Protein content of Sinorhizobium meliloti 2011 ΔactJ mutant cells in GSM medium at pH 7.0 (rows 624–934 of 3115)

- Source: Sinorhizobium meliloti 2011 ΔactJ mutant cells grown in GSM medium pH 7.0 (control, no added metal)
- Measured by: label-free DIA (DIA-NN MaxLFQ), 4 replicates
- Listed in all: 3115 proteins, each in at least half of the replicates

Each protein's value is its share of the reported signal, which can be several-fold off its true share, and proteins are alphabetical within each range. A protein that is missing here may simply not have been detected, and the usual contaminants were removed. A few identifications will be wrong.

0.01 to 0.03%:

| gene | protein name |
| --- | --- |
| acrE | Acriflavin resistance protein |
| acrF | Efflux pump membrane transporter |
| acsA1 | Acetyl-coenzyme A synthetase |
| actR | Acid tolerance regulatory protein ActR |
| adhC1 | S-(hydroxymethyl)glutathione dehydrogenase |
| agaL2 | Probable alpha-galactosidase (Melibiase) protein |
| aglK | Alpha-glucoside transport ATP-binding protein AglK |
| aidB | Acyl-CoA dehydrogenase |
| araD | GguC protein |
| argC | N-acetyl-gamma-glutamyl-phosphate reductase |
| argF | Ornithine carbamoyltransferase |
| argH1 | Argininosuccinate lyase 1 |
| btuF | ABC transporter, periplasmic solute-binding protein |
| chvI | Transcriptional regulatory protein ChvI |
| coaBC | Coenzyme A biosynthesis bifunctional protein CoaBC |
| coaD | Phosphopantetheine adenylyltransferase |
| cpdB | Probable 2',3'-cyclic-nucleotide 2'-phosphodiesterase protein |
| cpo | Non-heme chloroperoxidase F (Chloride peroxidase, CPO-F) |
| cpoB | Cell division coordinator CpoB |
| ctrA | Cell cycle transcriptional regulator CtrA, autoregulated, response regulator |
| cynT | Carbonic anhydrase |
| cysE | Serine acetyltransferase |
| cysS | Cysteine--tRNA ligase |
| dld | D-lactate dehydrogenase (Cytochrome) protein |
| dnaB | Replicative DNA helicase |
| era | GTPase Era |
| exoF | Exopolysaccharide production protein ExoF |
| exoN | UTP--glucose-1-phosphate uridylyltransferase |
| exoV | Succinoglycan biosynthesis protein ExoV |
| exsI | Transcriptional regulator protein |
| fabD | Malonyl CoA-acyl carrier protein transacylase |
| fadB | 3-hydroxyacyl-CoA dehydrogenase |
| fadB1 | Probable enoyl-CoA hydratase |
| ffh | Signal recognition particle protein |
| fhuA1 | Ferrichrome-iron receptor protein |
| fixJ | Transcriptional regulatory protein FixJ |
| ftsE | Cell division ATP-binding protein FtsE |
| ftsH | ATP-dependent zinc metalloprotease FtsH |
| gfa | Glutathione-dependent formaldehyde-activating enzyme |
| glgB | 1,4-alpha-glucan branching enzyme GlgB |
| gloB | Hydroxyacylglutathione hydrolase |
| glyQ | Glycine--tRNA ligase alpha subunit |
| glyS | Glycine--tRNA ligase beta subunit |
| gor | Glutathione reductase |
| groES3 | Co-chaperonin GroES 3 |
| grpE | Protein GrpE |
| gst1 | Glutathione S-transferase |
| gst2 | Glutathione S-transferase |
| hbdA | Probable 3-hydroxybutyryl-CoA dehydrogenase |
| hemC | Porphobilinogen deaminase |
| hisA | 1-(5-phosphoribosyl)-5-[(5-phosphoribosylamino)methylideneamino] imidazole-4-carboxamide isomerase |
| hisC2 | Histidinol-phosphate aminotransferase 2 |
| hisD | Histidinol dehydrogenase |
| hisF | Imidazole glycerol phosphate synthase subunit HisF |
| hsdM | site-specific DNA-methyltransferase (adenine-specific) |
| hslO | 33 kDa chaperonin, Hsp33 protein |
| hslU | ATP-dependent protease ATPase subunit HslU |
| htpX | Protease HtpX homolog |
| ihfA | Integration host factor subunit alpha |
| infC | Translation initiation factor IF-3 |
| iolE | Myo-inositol catabolism protein |
| kdgK | 2-dehydro-3-deoxygluconokinase |
| kdsB | 3-deoxy-manno-octulosonate cytidylyltransferase |
| leuC | 3-isopropylmalate dehydratase large subunit |
| leuD | 3-isopropylmalate dehydratase small subunit |
| lipA | Probable LipA |
| lolD | Lipoprotein-releasing system ATP-binding protein LolD |
| lysS | Lysine--tRNA ligase |
| mak | Probable manno(Fructo)kinase |
| map1 | Methionine aminopeptidase |
| mcpX | Probable chemoreceptor (Methyl-accepting chemotaxis) transmembrane protein |
| mdeA | Methionine gamma-lyase |
| melA | Alpha-galactosidase |
| merA2 | FAD-dependent pyridine nucleotide-disulphide oxidoreductase, similar to mercuric reductases protein |
| metG | Methionine--tRNA ligase |
| metI | Probable D-methionine transport system permease protein MetI |
| modC | Molybdenum import ATP-binding protein ModC |
| mscL | Large-conductance mechanosensitive channel |
| mucR | Transcriptional regulatory protein MucR |
| murC | UDP-N-acetylmuramate--L-alanine ligase |
| mutS | DNA mismatch repair protein MutS |
| nadA | Quinolinate synthase |
| nadB | L-aspartate oxidase |
| nadC | nicotinate-nucleotide diphosphorylase (carboxylating) |
| ndvB | Cyclic beta-(1,2)-glucan synthase NdvB |
| nex18 | Nex18 Symbiotically induced conserved protein |
| nodG | Nodulation protein G |
| nrtA | NrtA nitrate transport protein |
| nuoE1 | NADH-quinone oxidoreductase subunit E 1 |
| parE | DNA topoisomerase 4 subunit B |
| pepA2 | Probable aminopeptidase |
| pepN | Aminopeptidase N |
| pgl | 6-phosphogluconolactonase |
| pheA | prephenate dehydratase |
| pheAa | chorismate mutase |
| pheT | Phenylalanine--tRNA ligase beta subunit |
| pntAa | NAD(P) transhydrogenase subunit alpha part 1 |
| pntB | NAD(P) transhydrogenase subunit beta |
| prbA | ABC transporter, periplasmic solute-binding protein, mediates the uptake of proline betaine at both high and low osmolarities |
| prfC | Peptide chain release factor 3 |
| psd | Phosphatidylserine decarboxylase proenzyme |
| ptrB | Probable protease II oligopeptidase B hydrolase serine protease |
| ptsP | phosphoenolpyruvate--protein phosphotransferase |
| purD | Phosphoribosylamine--glycine ligase |
| purQ | Phosphoribosylformylglycinamidine synthase subunit PurQ |
| purU1 | Formyltetrahydrofolate deformylase |
| pyrB | Aspartate carbamoyltransferase catalytic subunit |
| queF | NADPH-dependent 7-cyano-7-deazaguanine reductase |
| R00369 | Uncharacterized protein R00369 |
| R00410 | Uncharacterized HTH-type transcriptional regulator R00410 |
| R00507 | ADP-polyphosphate phosphotransferase 1 |
| R01402 | Peptide deformylase-like |
| R02983 | UPF0303 protein R02983 |
| RB0258 | Probable 4-hydroxyproline 2-epimerase |
| rctA | Transcription regulator |
| rhlE1 | ATP-dependent RNA helicase |
| rhtX | RhtX rhizobactin transporter |
| ribA | 3,4-dihydroxy-2-butanone 4-phosphate synthase |
| ribE | Probable riboflavin synthase alpha chain |
| ribH1 | 6,7-dimethyl-8-ribityllumazine synthase 1 |
| ribH2 | 6,7-dimethyl-8-ribityllumazine synthase 2 |
| rluC | Pseudouridine synthase |
| rnd | Ribonuclease D |
| rnj | Ribonuclease J |
| rplV | Large ribosomal subunit protein uL22 |
| rpsS | Small ribosomal subunit protein uS19 |
| rpsU2 | Small ribosomal subunit protein bS21B |
| rsmG | Ribosomal RNA small subunit methyltransferase G |
| rsmH | Ribosomal RNA small subunit methyltransferase H |
| sdhB | Succinate dehydrogenase iron-sulfur subunit |
| secE | Protein translocase subunit SecE |
| secY | Protein translocase subunit SecY |
| senC | Probable electron transport protein SCO1/SenC, cytochrome C oxidase |
| SMa0082 | ABC transporter, periplasmic solute-binding protein |
| SMa0748 | Transcriptional regulator, MucR family |
| SMa0955 | Transcriptional regulator, GntR family |
| SMa1507 | ABC transporter substrate-binding protein PnrA-like domain-containing protein |
| SMa1761 | Aminotransferase |
| SMa1821 | Hydrolase |
| SMc00039 | YkuD domain-containing protein |
| SMc00048 | UspA domain-containing protein |
| SMc00068 | Probable D-alanyl-D-alanine carboxypeptidase |
| SMc00072 | Glutathione-dependent peroxiredoxin |
| SMc00079 | HAD family hydrolase |
| SMc00083 | Lipoprotein |
| SMc00134 | Uncharacterized protein |
| SMc00177 | ABC-type transport auxiliary lipoprotein component domain-containing protein |
| SMc00249 | Uncharacterized protein |
| SMc00295 | SHOCT domain-containing protein |
| SMc00346 | Hypothetical transmembrane protein |
| SMc00386 | ArsC family reductase |
| SMc00388 | Peptidase M14 |
| SMc00470 | Hypothetical transmembrane protein |
| SMc00471 | histidine kinase |
| SMc00487 | BolA family transcriptional regulator |
| SMc00492 | Conserved hypothetical transmembrane protein |
| SMc00518 | XdhC Rossmann domain-containing protein |
| SMc00519 | MoaB/Mog domain-containing protein |
| SMc00528 | Xaa-Pro dipeptidyl-peptidase-like domain-containing protein |
| SMc00535 | Inositol monophosphatase family protein |
| SMc00538 | Glutaredoxin |
| SMc00570 | Probable oxidoreductase |
| SMc00586 | DNA polymerase III chi subunit |
| SMc00605 | Glutathione S-transferase family protein |
| SMc00644 | Transcriptional regulator |
| SMc00656 | N-acetyltransferase domain-containing protein |
| SMc00657 | DUF1153 domain-containing protein |
| SMc00662 | Uncharacterized protein |
| SMc00683 | Penicillin-binding protein |
| SMc00724 | Lipoprotein |
| SMc00794 | 2-component receiver domain protein |
| SMc00797 | Probable amino acid dehydrogenase |
| SMc00895 | DUF4170 domain-containing protein |
| SMc00904 | Pseudouridine synthase |
| SMc00906 | Acetyltransferase |
| SMc00944 | MoaB/Mog domain-containing protein |
| SMc01006 | NIF system FeS cluster assembly NifU N-terminal domain-containing protein |
| SMc01012 | Putative NAD(P)H nitroreductase |
| SMc01033 | Esterase |
| SMc01034 | N-acetyltransferase domain-containing protein |
| SMc01157 | [acyl-carrier-protein] reductase |
| SMc01163 | Oxidoreductase |
| SMc01164 | MurR/RpiR family transcriptional regulator |
| SMc01214 | Zinc-binding dehydrogenase |
| SMc01236 | DUF72 domain-containing protein |
| SMc01260 | Transcription regulator |
| SMc01261 | Magnesium transporter MgtE |
| SMc01277 | ATPase |
| SMc01361 | Dihydroorotase |
| SMc01460 | Carboxymuconolactone decarboxylase-like domain-containing protein |
| SMc01462 | Acetyltransferase |
| SMc01505 | Anti-sigma factor |
| SMc01546 | Msr2443 protein |
| SMc01568 | GatB/YqeY domain-containing protein |
| SMc01605 | Periplasmic binding ABC transporter |
| SMc01702 | Oxidoreductase |
| SMc01730 | Probable hydrolase |
| SMc01757 | Rhodanese domain-containing protein |
| SMc01783 | DUF177 domain-containing protein |
| SMc01787 | Transcription regulator MerR family |
| SMc01808 | CoA-binding domain-containing protein |
| SMc01885 | Aminopeptidase P |
| SMc01911 | Cupin 2 conserved barrel domain-containing protein |
| SMc01919 | Hypothetical transmembrane protein |
| SMc01969 | Aminotransferase |
| SMc02056 | Mth938-like domain-containing protein |
| SMc02068 | ABC transporter ATP-binding protein |
| SMc02072 | Hypothetical transmembrane protein |
| SMc02112 | DUF3126 family protein |
| SMc02123 | DUF934 domain-containing protein |
| SMc02149 | Hypothetical transmembrane protein |
| SMc02199 | DUF4365 domain-containing protein |
| SMc02219 | Amino acid-binding periplasmic protein |
| SMc02225 | Hypothetical transmembrane protein |
| SMc02346 | Glycine-betaine and choline ABC transporter, ATP-binding component |
| SMc02356 | Branched chain amino acid binding periplasmic ABC transporter |
| SMc02358 | High-affinity branched-chain amino acid transport ATP-binding ABC transporter |
| SMc02431 | Metallo-beta-lactamase domain-containing protein |
| SMc02445 | Methyltransferase type 11 domain-containing protein |
| SMc02488 | Hypothetical transmembrane protein |
| SMc02514 | Glycerol-3-phosphate and glycerol ABC transporter, periplasmic solute-binding component |
| SMc02543 | LysM domain-containing protein |
| SMc02557 | Alanine and proline-rich secreted protein Apa |
| SMc02636 | YkuD domain-containing protein |
| SMc02684 | Hydrolase/peptidase |
| SMc02689 | Probable aldehyde dehydrogenase |
| SMc02707 | Acetyltransferase |
| SMc02729 | Hypothetical transmembrane protein |
| SMc02760 | DNA 3'-5' helicase |
| SMc02770 | Intracellular PHB depolymerase |
| SMc02786 | Import inner membrane translocase subunit TIM44 |
| SMc02828 | NAD-dependent dehydrogenase |
| SMc02869 | ATP-binding ABC transporter |
| SMc02978 | CobW C-terminal domain-containing protein |
| SMc03100 | Glycine zipper domain-containing protein |
| SMc03152 | Hypothetical transmembrane protein |
| SMc03160 | Beta-glucosidase |
| SMc03161 | Oxidoreductase |
| SMc03175 | Inosine-uridine preferring nucleoside hydrolase family protein |
| SMc03228 | YCII-related domain-containing protein |
| SMc03801 | Thioredoxin protein |
| SMc03809 | Hypothetical transmembrane protein |
| SMc03875 | Ferredoxin |
| SMc03977 | DUF4164 family protein |
| SMc04006 | Hypothetical transmembrane protein |
| SMc04020 | Hypothetical transmembrane protein |
| SMc04042 | histidinol-phosphatase |
| SMc04118 | Conserved hypothetical transmembrane protein |
| SMc04128 | Heavy metal transporting ATPase |
| SMc04201 | Pentapeptide repeat-containing protein |
| SMc04272 | Nudix hydrolase domain-containing protein |
| SMc04323 | Probable aminotransferase |
| SMc04457 | DUF2470 domain-containing protein |
| SMc04463 | Cupin 2 conserved barrel domain-containing protein |
| smoM | Probable periplasmic mannitol-binding protein |
| SM_b20105 | Transcriptional regulator protein |
| SM_b20314 | Glycerone kinase |
| SM_b20316 | ABC transporter, periplasmic solute-binding protein |
| SM_b20335 | Alpha/beta fold hydrolase |
| SM_b20388 | NADPH:quinone oxidoreductase protein |
| SM_b20448 | Ubiquinone biosynthesis methyltransferase UbiE |
| SM_b20456 | 3-oxoacyl-[acyl-carrier-protein] reductase |
| SM_b20488 | Probable D-tagatose 3-epimerase |
| SM_b20552 | Peptidase |
| SM_b20650 | Long-chain-fatty-acid-CoA ligase |
| SM_b20724 | Conserved hypothetical exported protein |
| SM_b20996 | Ancillary SecYEG translocon subunit |
| SM_b21259 | Hypothetical exported protein |
| SM_b21270 | cAMP-dependent protein kinase |
| SM_b21273 | ABC transporter, periplasmic solute-binding protein |
| SM_b21279 | Amidohydrolase, similar to hippurate hydrolase protein |
| SM_b21302 | D-ribose pyranase |
| SM_b21379 | DUF427 domain-containing protein |
| SM_b21418 | NDP-hexose 3-C-methyltransferase protein |
| SM_b21463 | Alpha-galactosidase |
| SM_b21520 | Two-component response regulator protein |
| SM_b21630 | Saccharopine dehydrogenase |
| soxA2 | Sarcosine oxidase alpha subunit transmembrane protein |
| soxG2 | Sarcosine oxidase gamma subunit |
| speB | Probable agmatinase |
| suhB | Inositol-1-monophosphatase |
| tdk | Thymidine kinase |
| tgt | Queuine tRNA-ribosyltransferase |
| thrC1 | Threonine synthase |
| thuK | ThuK ABC transporter, ATP-binding protein |
| tkt1 | transketolase |
| tldD | Peptidase U62 family protein |
| tolQ | Tol-Pal system protein TolQ |
| tolR | Transport transmembrane protein |
| topA | DNA topoisomerase 1 |
| tpiA | Triosephosphate isomerase |
| trkA | Trk system potassium uptake protein TrkA |
| TRm21 | Transposase |
| trpC | Indole-3-glycerol phosphate synthase |
| trpF | N-(5'-phosphoribosyl)anthranilate isomerase |
| typA | 50S ribosomal subunit assembly factor BipA |
| tyrC | Cyclohexadienyl dehydrogenase and ADH prephenate dehydrogenase |
| tyrS | Tyrosine--tRNA ligase |
| ubiE | Ubiquinone/menaquinone biosynthesis C-methyltransferase UbiE |
| ubiG | Ubiquinone biosynthesis O-methyltransferase |
| ugpB | sn-glycerol-3-phosphate-binding periplasmic protein UgpB |
| ureA | Urease subunit gamma |
| ureB | Urease subunit beta |
| ureC | Urease subunit alpha |
| uvrB | UvrABC system protein B |
| xseA | Exodeoxyribonuclease 7 large subunit |
| xylA | Xylose isomerase |
| xylB | Xylulose kinase |
| yacG | DNA gyrase inhibitor YacG |
| ybeY | Endoribonuclease YbeY |
| zwf | Glucose-6-phosphate 1-dehydrogenase |